Os03g0285900 protein (LOC_Os03g17710), Oryza sativa

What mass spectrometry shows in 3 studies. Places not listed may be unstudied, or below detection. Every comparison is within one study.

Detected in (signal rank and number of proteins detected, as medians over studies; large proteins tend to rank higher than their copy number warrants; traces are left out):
leaf	rank 1600 of 4600 (2 studies, 1200 to 2000)
shoot	rank 2600 of 4300 (1 study)
shoot (Oryza sativa with Rhizoctonia solani)	rank 2800 of 4300 (1 study)